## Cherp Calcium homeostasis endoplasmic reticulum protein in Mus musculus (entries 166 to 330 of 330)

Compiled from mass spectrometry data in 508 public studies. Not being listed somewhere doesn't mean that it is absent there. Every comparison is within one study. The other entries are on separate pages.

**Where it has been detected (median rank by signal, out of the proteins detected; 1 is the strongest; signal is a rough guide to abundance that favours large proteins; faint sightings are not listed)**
- kidney glomerulus — no. 2800 of 8800 (1 study)
- brain endothelial cells — no. 2300 of 5500 (3 studies, 1000 to 2700)
- cerebellum — no. 2500 of 6300 (6 studies, 1700 to 3800)
- γδT17 cells — no. 2400 of 6100 (1 study)
- NSC-34 cells — no. 2500 of 6300 (1 study)
- peritoneal macrophages — no. 2600 of 6800 (1 study)
- cardiac outflow tract — no. 2500 of 6200 (1 study)
- cortical cultures — no. 1600 of 2700 (2 studies, 530 to 2700)
- glomerular endothelial cells — no. 2000 of 4000 (1 study)
- thoracic aorta — no. 2800 of 7900 (1 study)
- Paneth cells — no. 2100 of 4600 (1 study)
- retina — no. 2100 of 4500 (9 studies, middle half 1400 to 2400)
- cortical GFP-negative cells — no. 1800 of 3200 (1 study)
- small intestine — no. 2500 of 6000 (2 studies, 1900 to 3100)
- hippocampal neurons — no. 2900 of 8000 (1 study)
- granulosa cells — no. 1900 of 3200 (1 study)
- lung — no. 2600 of 6500 (12 studies, middle half 1700 to 3500)
- AML12 cells — no. 2100 of 4100 (3 studies, 1500 to 3200)
- cerebral cortex — no. 2700 of 6700 (8 studies, middle half 2500 to 3800)
- intestinal epithelial cells — no. 2800 of 7300 (1 study)
- pancreatic islets — no. 2800 of 7200 (4 studies, 2200 to 3100)
- bone marrow-derived dendritic cells — no. 1900 of 3200 (1 study)
- hippocampal CA pyramidal cell layer — no. 2100 of 3800 (1 study)
- tendon — no. 2100 of 3600 (1 study)
- dentate gyrus granule cell layer — no. 2100 of 3700 (1 study)
- small intestine epithelium — no. 2200 of 4200 (2 studies, 2100 to 2400)
- kidney — no. 2700 of 5900 (14 studies, middle half 2400 to 3000)
- C2C12 cells — no. 2700 of 6100 (2 studies, 2000 to 3400)
- epididymal white adipose tissue — no. 2800 of 6200 (3 studies, 2100 to 3400)
- lung neutrophils — no. 2200 of 4000 (2 studies, 1900 to 2500)
- mesangial cells — no. 2100 of 3500 (1 study)
- liver — no. 2700 of 5700 (54 studies, middle half 2100 to 3200)
- paw skin — no. 3000 of 6900 (2 studies, 2900 to 3100)
- cortical astrocytes — no. 2900 of 6500 (1 study)
- KP-1 cells — no. 2200 of 3600 (1 study)
- large intestine — no. 3100 of 7300 (1 study)
- hippocampus — no. 2700 of 5500 (17 studies, middle half 2300 to 3000)
- glomerulus — no. 2600 of 5100 (4 studies, 1700 to 2900)
- splenic red pulp macrophages — no. 3000 of 6400 (1 study)
- kidney tubules — no. 2900 of 6100 (2 studies, 2400 to 3400)
- cortical cultures (Mus musculus with Human alphaherpesvirus 1) — no. 2400 of 4100 (1 study)
- skeletal muscle — no. 3300 of 7500 (2 studies, 2800 to 3800)
- striatum — no. 3200 of 7200 (4 studies, 2600 to 3700)
- thalamus — no. 3600 of 8800 (1 study)
- nucleus pulposus — no. 2500 of 4300 (1 study)
- pancreas — no. 3400 of 7400 (2 studies, 2900 to 3800)
- KPK cells — no. 2400 of 3700 (1 study)
- muscle-tendon junction — no. 2300 of 3400 (1 study)
- dorsal root ganglion — no. 3500 of 7900 (3 studies, 1500 to 4800)
- distal colon — no. 3100 of 6000 (1 study)
- calvarial osteoblasts — no. 2800 of 4800 (1 study)
- ileum — no. 3100 of 6100 (1 study)
- cecum — no. 2600 of 4200 (1 study)
- brain — no. 3100 of 6000 (24 studies, middle half 2500 to 3700)
- pericytes — no. 2900 of 5000 (1 study)
- liver-recruited macrophages — no. 2800 of 4600 (1 study)
- forepaw — no. 2400 of 3500 (1 study)
- back skin — no. 2500 of 3600 (1 study)
- stomach — no. 3600 of 7700 (3 studies, 3000 to 4300)
- heart left ventricle — no. 3000 of 5100 (1 study)
- blood myeloid cells — no. 3200 of 6000 (1 study)
- adipose tissue — no. 3400 of 6500 (1 study)
- proximal colon — no. 3200 of 5900 (1 study)
- heart — no. 3100 of 5500 (5 studies, 1800 to 3800)
- prefrontal cortex — no. 3400 of 6200 (3 studies, 2500 to 3900)
- subcutaneous white adipose tissue — no. 3700 of 7100 (2 studies, 3400 to 4000)
- full-grown oocytes — no. 2900 of 4200 (1 study)
- cultured hippocampal neurons — no. 3000 of 4400 (1 study)
- gonadal adipose tissue — no. 3700 of 6400 (1 study)
- brown adipose tissue — no. 3600 of 6000 (3 studies, 3600 to 5200)
- gonadal white adipocytes — no. 4100 of 7600 (1 study)
- midbrain — no. 3400 of 5100 (1 study)
- right atrium — no. 3700 of 5500 (1 study)
- sciatic nerve — no. 4200 of 7100 (2 studies, 3900 to 4500)
- subcutaneous adipose tissue — no. 4000 of 6200 (2 studies, 2500 to 5600)
- visceral adipose tissue — no. 4100 of 6300 (2 studies, 2600 to 5600)
- hypothalamus — no. 4300 of 6700 (4 studies, 2800 to 4400)

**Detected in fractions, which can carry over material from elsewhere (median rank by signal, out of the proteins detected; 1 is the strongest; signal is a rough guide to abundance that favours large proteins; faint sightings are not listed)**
- embryonic fibroblasts, chromatin gradient fraction 2 — no. 64 of 1900 (1 study)
- brain, nucleus — no. 190 of 3100 (1 study)
- liver, pericentric heterochromatin — no. 160 of 2100 (1 study)
- pluripotent stem cells, chromatin — no. 270 of 5600 (1 study)
- liver, nucleus — no. 200 of 2800 (1 study)
- embryonic stem cells, nuclear extract — no. 220 of 3200 (2 studies, 170 to 280)
- embryonic stem cells, chromatin — no. 230 of 3400 (6 studies, 160 to 740)
- epiblast stem cells, chromatin — no. 270 of 4000 (1 study)
- early differentiated embryonic stem cells, chromatin — no. 280 of 4200 (1 study)
- forebrain excitatory neurons, nucleus — no. 210 of 2100 (1 study)
- pancreas, extracellular matrix-enriched fraction — no. 170 of 1200 (1 study)
- brain, pericentric heterochromatin — no. 300 of 2800 (1 study)
- brain, RNA-bound proteins (XRNAX) — no. 160 of 670 (1 study)
- embryonic stem cells, nucleus — no. 480 of 4200 (3 studies, 230 to 1200)
- pachytene/diplotene/diakinesis spermatocytes, chromatin — no. 390 of 2000 (1 study)
- stem cells, chromatin — no. 680 of 4600 (1 study)
- kidney, nuclear extract — no. 890 of 7200 (1 study)
- liver, nuclear extract — no. 860 of 6500 (1 study)
- tail tendon, soluble fraction — no. 630 of 2600 (1 study)
- iKras PDAC cells, RNA-bound proteins (OOPS interface) — no. 620 of 2200 (1 study)
- embryonic stem cells, mitotic chromosomes — no. 760 of 3100 (1 study)
- bone marrow, cytoplasm — no. 1200 of 7300 (1 study)
- C2C12 cells, nucleus — no. 1100 of 5800 (1 study)
- hepatic stellate cells, membranes — no. 1000 of 3900 (1 study)
- small intestinal epithelial cells, membranes — no. 1400 of 6400 (1 study)
- mesothelial cells, membranes — no. 1500 of 6000 (1 study)
- lung, nuclear extract — no. 1700 of 7400 (1 study)
- bone marrow, membranes — no. 2400 of 8500 (1 study)

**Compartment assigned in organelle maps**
- nucleus (UniProt gives cytoplasm and perinuclear region) — RAW264.7 cells
- nucleus, non-chromatin (UniProt gives cytoplasm and perinuclear region) — E14TG2a cells

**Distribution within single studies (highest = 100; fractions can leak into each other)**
- kidney 100, liver 66, brain 52
- blastocyst 100, morula 60, 8-cell embryo 58, MII oocytes 56, down to late 2-cell embryo 39
- microglia 100, cultured microglia 37, BV-2 cells 34
- small intestine 100, bone marrow 76, liver 75, spleen 74, down to heart 28
- paw skin 100, dorsal spinal cord 51, dorsal root ganglion 44, sciatic nerve 43
- fractions of neural stem cells: nucleus 100, whole 33, cytosol 23
- fractions of 4T1 cells: small extracellular vesicles 100, large extracellular vesicles 64, blebbisomes 63, 2800 g pellet 49, down to motile vesicles 16

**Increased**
- blastocysts from C57BL/6J female x PWK/PhJ male mice, cultured in vitro from 8-cell embryos vs full-grown oocytes of C57BL/6J female mice | blastocyst vs full-grown oocyte | 12x (n=2)
- EpCAM+ colonic epithelial cells sorted from distal colon of C57BL/6 mice | wild-type C. rodentium-attached cells (6 dpi) vs uninfected | 1.3x (n=3)
- mouse embryonic fibroblasts and early iPSC colonies during reprogramming with Yamanaka factors | CYLD-deficient vs wild-type, day 4 of reprogramming | 1.6x (n=3)
- oocyte-like cells (mini-oocytes) induced in culture from mouse embryonic stem cells vs fully grown oocytes collected from ovaries of mice | 4F mini-oocytes (day 21) vs in vivo fully grown oocytes | 3.8x (n=3)
- oocyte-like cells (mini-oocytes) induced in culture from mouse embryonic stem cells vs fully grown oocytes collected from ovaries of mice | 8F mini-oocytes (day 21) vs in vivo fully grown oocytes | 2.8x (n=3)
- sorted blood reticulocytes of mice | Ube2h conditional knockout (Vav1-Cre) vs wild type | 1.4x (n=3)
- sorted blood reticulocytes of mice | Maea conditional knockout (Vav1-Cre) vs wild type | 1.7x (n=2)
- sperm from the cauda epididymis of 8-week-old male mice | Tmem232 knockout vs wild type | 1.7x (n=3)

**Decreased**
- brain of C57BL/6J mice | 4 weeks vs 1 week of age | 1.6x (n=9)
- decellularized extracellular matrix of colon from mice | DSS colitis day 10 vs healthy | 1.8x (n=5)
- decellularized extracellular matrix of colon from mice | DSS colitis day 80 vs healthy | 3x (n=5)
- mouse HL-1 cardiomyocyte cells | hypoxia (10% O2) 48 h vs normoxia | 18x (n=3)
- kidney of C57BL/6J mice | 4 weeks vs 1 week of age | 1.7x (n=10)
- mouse lung tumor-derived cells expressing Eml4-Alk variant 1 | alectinib vs DMSO | 3.9x (n=4)
- mouse lung tumor-derived cells expressing Eml4-Alk variant 1 | lorlatinib vs DMSO | 3.4x (n=4)
- oocytes isolated from mouse ovaries | postnatal day 5 vs day 2 | 2.1x (n=6)
- oocytes isolated from mouse ovaries | postnatal day 15 vs day 10 | 2.3x (n=6)
- pancreatic islets of female mice | beta-cell Vps41 knockout vs floxed control | 1.6x (n=3)
- primary hepatocytes isolated from liver of adult male C57BL/6NTac mice and 2D-cultured vs liver of adult male C57BL/6NTac mice | 24 h 2D culture of primary hepatocytes vs whole liver | 2.5x (n=8)

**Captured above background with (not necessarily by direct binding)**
- brain tissue of wild-type and R6/2 Huntington's disease model mice, co-immunoprecipitation | anti-RBM5 mouse antibody pull-down vs no-antibody control, R6/2 model | quantified only in HD RBM5 mouse Ab (n=4)
- RNA-bound peptides from brain cells of 12-week-old wild-type and R6/2 Huntington's disease model mice | UV cross-linked vs non-cross-linked, R6/2 model | quantified only in HD UV (n=5)
- streptavidin pull-downs of BirA*-fusion proximity labeling in mouse embryonic fibroblasts (MEFs) | BirA*-Roquin-1 pull-down vs BirA* alone | 2.1x (n=4)
- EU-RNA click-chemistry pull-downs from mouse embryonic stem cells | EU-labelled vs no-EU control, 0 h of NANOG degradation | quantified only in EU 0 h (n=3)
- EU-RNA click-chemistry pull-downs from mouse embryonic stem cells | EU-labelled vs no-EU control, 6 h of NANOG degradation | 2.4x (n=3)
- anti-FLAG pull-downs from nuclear extracts of mouse embryonic stem cells | Flag-SUZ12-L pull-down vs untagged Suz12 knockout | 10x (n=3)
- streptavidin pull-downs from mouse embryonic stem cells | mTurbo-RBM7 (10 min biotin) vs untagged cells (10 min biotin) | quantified only in RBM7 10 min (n=3)
- streptavidin pull-downs from mouse gastruloids expressing a p300 proximity-labelling fusion | biotin-labelled p300 proximity pull-down vs no-biotin control | 2.1x (n=3)
- ChIP pull-downs of crosslinked chromatin from mouse liver | TRF2 ChIP vs IgG ChIP | 3.9x (n=4)
- pull-downs with avidin beads from mouse liver lysate | RACK2 pull-down vs beads without RACK2 | 2.4x (n=2)

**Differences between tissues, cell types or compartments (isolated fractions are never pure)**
- extracellular vesicles from mouse 4T1 breast cancer cells | MoVes vs small EVs | 5.4x lower (n=3)
- extracellular vesicles from mouse 4T1 breast cancer cells | MoVes vs large EVs | 4.7x lower (n=3)
- Mus musculus | brain capillary fraction vs whole brain lysate | 2x higher (n=4)
- Mus musculus | isolated brain endothelial cells vs full brain tissue | 2x higher (n=4)
- fractions of E14 mouse embryonic stem cells | nuclear extract vs cytosolic fraction | 8.5x higher (n=2)
- Mus musculus | kidney vs brain | 1.9x higher (n=2)
- Mus musculus nuclear extract | lung vs liver, ZT7 | 2.7x lower (n=3)
- mouse neural stem cells | nucleus vs whole cell input | 3x higher (n=4)
- mouse neural stem cells | nucleus vs cytosol | 4.2x higher (n=4)
- Mus musculus T-cell blasts | TIS vs parental cell lysate | 2.1x lower (n=3)
- Mus musculus T-cell blasts | exosomes vs parental cell lysate | 56x lower (n=3)
- Mus musculus T-cell blasts | TIS vs parental cell lysate | 14x lower (n=3)
- Mus musculus T-cell blasts | exosomes vs parental cell lysate | 1.9x lower (n=3)

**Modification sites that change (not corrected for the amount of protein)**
- S186 phosphorylation (Q8CGZ0): mouse 3T3-L1 adipocytes differentiated in culture | dexamethasone vs untreated, both insulin-stimulated | 1.6x higher (n=4)
- S822 phosphorylation (Q8CGZ0): mouse Ba/F3 pro-B cells expressing JAK2 V617F | MEK inhibitor vs DMSO | 2.6x higher (n=4)
- S831 phosphorylation (Q8CGZ0): mouse Ba/F3 pro-B cells expressing JAK2 | JAK2 V617F vs wild-type JAK2, both untreated | 1.7x higher (n=4)
- S837 phosphorylation (Q8CGZ0): mouse 3T3-L1 adipocytes differentiated in culture | chronic insulin vs untreated, both insulin-stimulated | 7x higher (n=4)
- S837 phosphorylation (Q8CGZ0): mouse 3T3-L1 adipocytes differentiated in culture | dexamethasone vs untreated, both insulin-stimulated | 7.4x higher (n=4)
- S913 phosphorylation (Q8CGZ0): 3T3-L1 adipocytes differentiated in culture from fibroblasts | insulin stimulation vs no insulin, both untreated | quantified only in control insulin (n=4)
- S913 phosphorylation (Q8CGZ0): cortex of 4-6 week-old mice | TrkC D240A;D242A knock-in vs wild type | 1.3x higher (n=4)
- S913 phosphorylation (Q8CGZ0): cultured hippocampal neurons from mouse embryos (DIV21) | high KCl (56 mM, 5 min) vs low KCl (5.6 mM, 5 min) | 1.8x higher (n=4)
- S913 phosphorylation (Q8CGZ0): hippocampus of 4-week-old mice | TrkC D240A;D242A knock-in vs wild type | 1.5x higher (n=4)